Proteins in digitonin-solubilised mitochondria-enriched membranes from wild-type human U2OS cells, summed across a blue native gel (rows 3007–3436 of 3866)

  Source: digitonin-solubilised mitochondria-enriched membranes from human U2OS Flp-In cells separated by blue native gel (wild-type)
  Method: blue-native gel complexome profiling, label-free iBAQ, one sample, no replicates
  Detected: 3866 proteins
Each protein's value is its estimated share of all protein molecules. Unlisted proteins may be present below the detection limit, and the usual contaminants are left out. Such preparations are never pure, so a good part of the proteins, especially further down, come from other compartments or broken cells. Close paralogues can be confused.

gene name	abundance (ppm)	usual location
STRN	3.6	cytoplasm and membrane
EXOSC6	3.6	cytoplasm and nucleus
THEM6	3.6	secreted
OSBPL3	3.6	endoplasmic reticulum and cytoplasm
KNTC1	3.6	cytoplasm and nucleus
POLR2D	3.6	nucleus
CDC42BPB	3.6	cytoplasm and cell membrane
EPHB6	3.5	membrane and secreted
WBP11	3.5	nucleus and cytoplasm
SDSL	3.5	
PPP4R1	3.5	
UBE4A	3.5	cytoplasm
CNNM3	3.5	cell membrane
EXOC6B	3.5	
NCCRP1	3.5	cytoplasm
MYBBP1A	3.5	cytoplasm and nucleus
KIAA0825	3.5	
PNO1	3.5	nucleus and nucleolus
RING1	3.5	nucleus
CMAS	3.5	nucleus
TOM1	3.5	cytoplasm and endosome membrane
BAG5	3.5	
PDCD4	3.5	nucleus and cytoplasm
APPL1	3.5	early endosome membrane and nucleus
C2orf69	3.4	mitochondrion
ALG2	3.4	endoplasmic reticulum
GAN	3.4	cytoplasm and cytoskeleton
APH1B	3.4	membrane
KCNN4	3.4	cell membrane and cell projection
DYM	3.4	cytoplasm and Golgi
NME7	3.3	cytoplasm and cytoskeleton
NT5DC1	3.3	
RCC2	3.3	nucleus and nucleolus
NUP205	3.3	nucleus and nuclear pore complex
PDSS1	3.3	mitochondrion
CHML	3.3	cytoplasm and cytosol
EDIL3	3.3	secreted
ZDHHC20	3.3	Golgi and cell membrane
EI24	3.3	nucleus and cytoplasm
STK24	3.3	cytoplasm and nucleus
CGN	3.3	cell junction and tight junction
SRRM2	3.3	nucleus
DCBLD2	3.3	membrane
TCOF1	3.3	nucleus and nucleolus
LDLR	3.3	cell membrane and membrane
RBM4/RBM4B	3.3	nucleus and nucleolus
DCP1B	3.2	cytoplasm and nucleus
EIPR1	3.2	Golgi
SYVN1	3.2	endoplasmic reticulum
CXADR	3.2	cell membrane and basolateral cell membrane
PEX26	3.2	peroxisome
CHAF1B	3.2	nucleus and cytoplasm
EML4	3.2	cytoplasm and cytoskeleton
TOR3A	3.2	cytoplasm and endoplasmic reticulum
DNAL1	3.2	cytoplasm and cytoskeleton
CDKN2AIP	3.2	nucleus and nucleoplasm
SF3A2	3.2	nucleus
TBCC	3.2	cytoplasm
ERMP1	3.2	endoplasmic reticulum
DCAKD	3.2	
ARMH3	3.2	Golgi and cytoplasm
NCEH1	3.2	cell membrane and microsome
DNAJC1	3.1	endoplasmic reticulum and nucleus
FNTB	3.1	
CDK7	3.1	nucleus and cytoplasm
OCLN	3.1	cell membrane and cell junction
WDR18	3.1	nucleus and nucleolus
ATP13A3	3.1	recycling endosome membrane and early endosome membrane
RIDA	3.1	cytoplasm and nucleus
PRKAR1A	3.1	cell membrane
PDK1	3.1	mitochondrion
DHRS1	3.1	endoplasmic reticulum
PIGG	3.1	endoplasmic reticulum
COL6A2	3.1	secreted and extracellular space
UNC45A	3.1	cytoplasm and perinuclear region
GMDS	3.1	
ENG	3.1	cell membrane
MCRIP1	3	nucleus and cytoplasm
PARS2	3	mitochondrion
MPRIP	3	cytoplasm and cytoskeleton
MGRN1	3	early endosome and cytoplasm
PPP5C	3	nucleus and cytoplasm
GLUD2	3	mitochondrion
EZHIP	3	nucleus and cytoplasm
ITFG1	3	secreted and membrane
VPS4A	3	late endosome membrane and midbody
AMDHD2	3	
GTPBP8	3	
ZC3HAV1	3	cytoplasm and nucleus
PTPRG	3	membrane
PPP3R1	3	cytoplasm and cytosol
SPECC1	3	nucleus and membrane
FAM234A	3	membrane
SEH1L	2.9	chromosome and centromere
D2HGDH	2.9	mitochondrion
PALM3	2.9	cytoplasm and cell membrane
KIRREL1	2.9	cell membrane
PGP	2.9	
C1GALT1	2.9	membrane
RPP40	2.9	nucleus and nucleolus
POLA1	2.9	nucleus and cytoplasm
TBC1D24	2.9	cell membrane and cytoplasm
ATP9A	2.9	early endosome membrane and recycling endosome membrane
SNX18	2.9	endomembrane system and endosome membrane
RETSAT	2.9	endoplasmic reticulum
PDK3	2.9	mitochondrion
OSBPL8	2.8	endoplasmic reticulum and nucleus
HDAC2	2.8	nucleus and cytoplasm
SSU72	2.8	nucleus and cytoplasm
PLXNA1	2.8	cell membrane
STX17	2.8	endoplasmic reticulum and smooth endoplasmic reticulum membrane
ATP6V0C	2.8	cytoplasmic vesicle and clathrin-coated vesicle membrane
METAP1	2.8	cytoplasm
PLBD2	2.8	lysosome
GLMN	2.8	
FECH	2.8	mitochondrion
ICMT	2.8	endoplasmic reticulum
POLR2G	2.8	nucleus
GK5	2.8	cytoplasm
MARS2	2.8	mitochondrion
BYSL	2.8	cytoplasm and nucleus
HNRNPUL2	2.8	nucleus
ENTPD5	2.7	endoplasmic reticulum and secreted
MROH1	2.7	lysosome
GTF3C2	2.7	nucleus
PKN2	2.7	cytoplasm and nucleus
MCRIP2	2.7	cytoplasm and stress granule
LMBR1	2.7	membrane
SLC30A9	2.7	mitochondrion and nucleus
SYF2	2.7	nucleus
RMDN2	2.7	membrane and cytoplasm
ACACA	2.7	cytoplasm and cytosol
PLD3	2.6	endoplasmic reticulum and lysosome
CYRIA	2.6	membrane
BRIX1	2.6	nucleus and nucleolus
PPP1R13L	2.6	cytoplasm and nucleus
SNRNP40	2.6	nucleus
CDC42EP4	2.6	endomembrane system and cytoplasm
DDX42	2.6	cytoplasm and nucleus
CPNE2	2.6	cytoplasm and nucleus
MTFR1	2.6	mitochondrion
PPCS	2.6	
TGFB1	2.6	secreted and extracellular space
PNN	2.6	nucleus and cell junction
GOLGA8A/GOLGA8B	2.6	Golgi
DMBT1	2.6	secreted
CLEC11A	2.5	cytoplasm and secreted
QTRT2	2.5	cytoplasm and mitochondrion
MBLAC2	2.5	endoplasmic reticulum and cell membrane
ATP11B	2.5	recycling endosome membrane and early endosome
GTF2F1	2.5	nucleus
GOLGA1	2.5	Golgi and cytoplasmic vesicle
ABHD12	2.5	endoplasmic reticulum
TRMT1L	2.5	nucleus and nucleolus
VPS41	2.5	endosome membrane and late endosome membrane
B3GLCT	2.5	endoplasmic reticulum
EFHD2	2.5	membrane raft
EHD3	2.5	recycling endosome membrane and cell membrane
SEC11C	2.5	endoplasmic reticulum
SELENOS	2.4	endoplasmic reticulum and cytoplasm
XPNPEP1	2.4	cytoplasm and cytosol
ATRN	2.4	cell membrane and secreted
MVD	2.4	cytoplasm
CWC15	2.4	nucleus
P3H2	2.4	endoplasmic reticulum and sarcoplasmic reticulum
SLC16A2	2.4	cell membrane and apical cell membrane
CLASP1	2.4	cytoplasm and cytoskeleton
SLC38A10	2.4	membrane
LRRC4B	2.4	membrane and presynaptic cell membrane
IAH1	2.4	
SLC12A9	2.4	cell membrane and lysosome
PPIG	2.4	nucleus
MAN2C1	2.3	cytoplasm
COG5	2.3	cytoplasm and cytosol
HSD17B8	2.3	mitochondrion
CARD19	2.3	nucleus and endoplasmic reticulum
PLAUR	2.3	cell membrane and cell projection
POLA2	2.3	nucleus
CSTF2	2.3	nucleus
TTLL12	2.3	cytoplasm and midbody
VPS35L	2.3	membrane and endosome
NUP85	2.3	nucleus and nuclear pore complex
BRAT1	2.3	nucleus and cytoplasm
PLEK2	2.3	cell projection and lamellipodium membrane
EXOSC10	2.3	cytoplasm and nucleus
HCFC1	2.3	cytoplasm and nucleus
PTPN23	2.3	nucleus and cytoplasm
TGFBI	2.3	secreted and extracellular space
RBM10	2.2	nucleus
VPS45	2.2	Golgi and endosome membrane
RIC8A	2.2	cytoplasm and cell cortex
DNAAF5	2.2	cytoplasm and dynein axonemal particle
CSK	2.2	cytoplasm and cell membrane
PRKAB2	2.2	
AMFR	2.2	endoplasmic reticulum
NLE1	2.2	nucleus and nucleolus
NOL6	2.2	nucleus and nucleolus
BRCC3	2.2	nucleus and cytoplasm
DDX18	2.2	nucleus and nucleolus
ARFGAP2	2.2	cytoplasm and Golgi
TRIT1	2.2	mitochondrion and cytoplasm
ORC4	2.2	nucleus
TMEM40	2.2	membrane
PYCR3	2.2	cytoplasm
PPP2R5C	2.1	nucleus and chromosome
CNOT1	2.1	cytoplasm and p-body
PARN	2.1	nucleus and cytoplasm
CYFIP2	2.1	cytoplasm and nucleus
TOP1	2.1	nucleus and nucleolus
ATP13A1	2.1	endoplasmic reticulum
NHERF2	2.1	endomembrane system and nucleus
DDI2	2.1	cytoplasm and cytosol
APLP2	2.1	cell membrane and nucleus
UBR5	2.1	nucleus and cytoplasm
USP19	2.1	endoplasmic reticulum
SLC38A9	2.1	lysosome and late endosome membrane
CDC42EP1	2.1	endomembrane system and cytoplasm
SARNP	2.1	nucleus
AAGAB	2.1	cytoplasm and cytosol
POLD1	2.1	nucleus
FAM118B	2.1	nucleus and cajal body
OPLAH	2.1	cytoplasm and cytosol
RNF213	2.1	cytoplasm and cytosol
RAI14	2.1	cytoplasm and cytoskeleton
PDSS2	2.1	mitochondrion
SCAP	2	endoplasmic reticulum and Golgi
SLC50A1	2	Golgi and cell membrane
NAT10	2	nucleus and nucleolus
MFGE8	2	membrane and secreted
CHERP	2	cytoplasm and perinuclear region
DIS3	2	cytoplasm and nucleus
ATP1A3	2	cell membrane
DHPS	2	
AKAP1	2	mitochondrion
HPCAL4	2	
HNRNPLL	2	
CANT1	2	endoplasmic reticulum and Golgi
MFSD10	2	nucleus and cell membrane
ELP1	2	cytoplasm and nucleus
RBBP9	2	
EXOC7	2	cytoplasm and cytosol
GATAD2B	2	nucleus and chromosome
SKIC2	1.9	nucleus and cytoplasm
DNAJC30	1.9	mitochondrion
TIMP1	1.9	secreted
FZD2	1.9	membrane and cell membrane
TMEM67	1.9	cell membrane and endoplasmic reticulum
TRIM21	1.9	cytoplasm and cytoplasmic vesicle
CEP76	1.9	cytoplasm and cytoskeleton
TRIOBP	1.9	nucleus and cytoplasm
AAK1	1.9	cell membrane and membrane
TMF1	1.9	cytoplasm and nucleus
NECAP1	1.9	cytoplasmic vesicle and clathrin-coated vesicle membrane
EPM2AIP1	1.9	endoplasmic reticulum
SRRM1	1.9	nucleus
TMEM63B	1.9	cell membrane and endoplasmic reticulum
STXBP1	1.9	cytoplasm and cytosol
MKI67	1.9	chromosome and nucleus
MICA	1.9	cell membrane and cytoplasm
FUCA1	1.9	lysosome
DCAF11	1.8	
KIF15	1.8	cytoplasm and cytoskeleton
RAD21	1.8	nucleus and chromosome
DHX57	1.8	
SLTM	1.8	nucleus
COMMD5	1.8	cytoplasm and nucleus
WDR89	1.8	
ACBD7	1.8	
MTA2	1.8	nucleus
POLE	1.8	nucleus
TXLNA	1.8	
SUPT16H	1.8	nucleus and chromosome
MYO19	1.8	mitochondrion and cytoplasm
TBC1D15	1.8	cytoplasm
LIMA1	1.8	cytoplasm and cell junction
GTPBP6	1.8	
QPCTL	1.8	Golgi
BABAM1	1.8	cytoplasm and nucleus
TMEM231	1.8	cell projection and cilium membrane
C6orf89	1.8	Golgi and midbody
NFKB2	1.8	nucleus and cytoplasm
SLC25A33	1.8	mitochondrion
CDV3	1.8	cytoplasm
SMARCB1	1.8	nucleus
BLTP2	1.7	cell membrane and endoplasmic reticulum
CDC42BPA	1.7	cytoplasm and cell projection
LARP1	1.7	cytoplasm and cytoplasmic granule
CES5A	1.7	secreted
RANBP2	1.7	nucleus and nuclear pore complex
TTI1	1.7	cytoplasm
SHKBP1	1.7	lysosome
ITGA1	1.7	membrane
SGSH	1.7	lysosome
ACTR10	1.7	cytoplasm and cytoskeleton
TLN2	1.6	cytoplasm and cell junction
NUP210	1.6	nucleus and nuclear pore complex
EXOC8	1.6	cytoplasm and perinuclear region
QRICH1	1.6	nucleus and cytoplasm
SHTN1	1.6	perikaryon and cell projection
YRDC	1.6	cytoplasm and mitochondrion
GET4	1.6	cytoplasm and cytosol
NHSL3	1.6	
GSTM4/GSTM5/GSTM1	1.6	cytoplasm
ABCC5	1.6	basolateral cell membrane and Golgi
CRLF3	1.6	cytoplasm
MARCHF6	1.6	endoplasmic reticulum
SEC61A2	1.6	endoplasmic reticulum
IQGAP3	1.6	
ZNF638	1.6	nucleus
FAM185A	1.6	
HBS1L	1.6	cytoplasm
UGT8	1.6	membrane and endoplasmic reticulum
PITHD1	1.6	cytoplasm
PSMB9	1.6	cytoplasm and nucleus
FLOT2	1.6	cell membrane and membrane
LANCL2	1.6	nucleus and cytoplasm
MAN1B1	1.6	endoplasmic reticulum
GALNT1	1.6	Golgi and secreted
SYNE2	1.6	nucleus and sarcoplasmic reticulum membrane
PRC1	1.5	nucleus and cytoplasm
CCDC22	1.5	endosome and cytoplasm
ABHD17B	1.5	cell membrane and recycling endosome membrane
SUPT6H	1.5	nucleus
ITPR2	1.5	endoplasmic reticulum and cytoplasmic vesicle
ITGA4	1.5	membrane
NDST1	1.5	Golgi
SKIC3	1.5	cytoplasm and nucleus
TLR3	1.5	endoplasmic reticulum and endosome membrane
SIRT5	1.5	mitochondrion and cytoplasm
P2RX4	1.5	cell membrane and lysosome
MYO6	1.5	Golgi and nucleus
GEMIN5	1.5	nucleus and nucleoplasm
PPP4R3B	1.5	cytoplasm and cytoskeleton
CRYZL1	1.5	early endosome
USP15	1.5	cytoplasm and nucleus
CBS	1.5	cytoplasm and nucleus
TNPO2	1.5	cytoplasm and nucleus
SPOUT1	1.5	cytoplasm and cytoskeleton
MOSPD2	1.5	endoplasmic reticulum
MICAL2	1.4	nucleus and cytoplasm
BOLA1	1.4	mitochondrion
TFIP11	1.4	cytoplasm and nucleus
MFSD12	1.4	melanosome membrane and lysosome
TSEN34	1.4	nucleus and nucleolus
PARD3	1.4	cytoplasm and endomembrane system
WDHD1	1.4	nucleus and nucleoplasm
GNL1	1.4	
RPP38	1.4	nucleus and nucleolus
CAPN7	1.4	nucleus
TBC1D1	1.4	nucleus
CDCA8	1.4	nucleus and nucleolus
LGALSL	1.4	
NOTCH2	1.4	cell membrane and nucleus
RFC1	1.4	nucleus
GSTM3	1.4	cytoplasm
COPG2	1.4	cytoplasm and cytosol
PNPLA6	1.3	endoplasmic reticulum
WASHC5	1.3	cytoplasm and cytosol
SLC25A38	1.3	mitochondrion
HS1BP3	1.3	
PIGO	1.3	endoplasmic reticulum
ANKIB1	1.3	
SQSTM1	1.3	cytoplasmic vesicle and autophagosome
PSMG2	1.3	nucleus
MAN1A1	1.3	Golgi
DPP9	1.3	cytoplasm and cytosol
SNX5	1.3	endosome and early endosome
COMMD7	1.3	cytoplasmic vesicle
ITPR3	1.3	endoplasmic reticulum and cytoplasmic vesicle
GIGYF2	1.3	
DNAJB6	1.3	cytoplasm and perinuclear region
CDC16	1.3	cytoplasm and cytoskeleton
CYP4F11/CYP4F3/CYP4F2/…	1.3	endoplasmic reticulum and microsome membrane
SLC23A2	1.3	cell membrane
GIT1	1.3	cytoplasm and synapse
UBR1	1.3	cytoplasm and cytosol
ABCB1	1.3	cell membrane and apical cell membrane
EIF2B5	1.3	cytoplasm and cytosol
SUCO	1.3	rough endoplasmic reticulum membrane
CNNM4	1.3	cell membrane
TUBGCP3	1.3	cytoplasm and cytoskeleton
METTL26	1.3	
VRK2	1.3	cytoplasm and endoplasmic reticulum
EIF5B	1.3	cytoplasm
GGA1	1.3	Golgi and endosome membrane
RBM26	1.3	
PHC2/PHC3	1.3	nucleus
NRBP1	1.2	cytoplasm and cell cortex
RPS6KA1	1.2	nucleus and cytoplasm
EFEMP1	1.2	secreted and extracellular space
THRAP3	1.2	nucleus and nucleoplasm
NT5C2	1.2	cytoplasm and cytosol
PPM1A	1.2	nucleus and cytoplasm
ARAP1	1.2	cytoplasm and Golgi
TNKS1BP1	1.2	nucleus and cytoplasm
CNOT10	1.2	cytoplasm and nucleus
TJP1	1.2	cell membrane and cell junction
POLR1C	1.2	nucleus and nucleolus
CERCAM	1.2	endoplasmic reticulum
SAA1/SAA2	1.2	secreted
IPO11	1.2	cytoplasm and nucleus
PLEKHA5	1.2	cytoplasm
L1CAM	1.2	cell membrane and cell projection
PRIM2	1.2	
CEBPZ	1.2	nucleus
ARFGAP3	1.2	cytoplasm and Golgi
EPB41	1.2	cytoplasm and cytoskeleton
KATNAL1	1.2	cytoplasm and cytoskeleton
STEAP2	1.2	endosome membrane and cell membrane
DDX23	1.2	nucleus and chromosome
KIFAP3	1.2	
SLC9A1	1.2	cell membrane and basolateral cell membrane
UBE4B	1.1	cytoplasm and nucleus
SLC4A2	1.1	apical cell membrane and basolateral cell membrane
SETD9	1.1	
MTNAP1	1.1	mitochondrion
TRMT2B	1.1	mitochondrion
SYNE1	1.1	nucleus and cytoplasm
TACC1	1.1	cytoplasm and nucleus
ELOA	1.1	nucleus
SLC26A6	1.1	cell membrane and apical cell membrane
SDCBP	1.1	cell junction and focal adhesion
FKBP15	1.1	cytoplasm and cell projection
SH3KBP1	1.1	cytoplasm and cytoskeleton
CPSF2	1.1	nucleus
PALS1	1.1	Golgi and cell membrane
RSAD1	1.1	mitochondrion
GBF1	1.1	Golgi and endoplasmic reticulum
SLC39A9	1.1	Golgi and cell membrane
EPS8	1.1	cytoplasm and cell cortex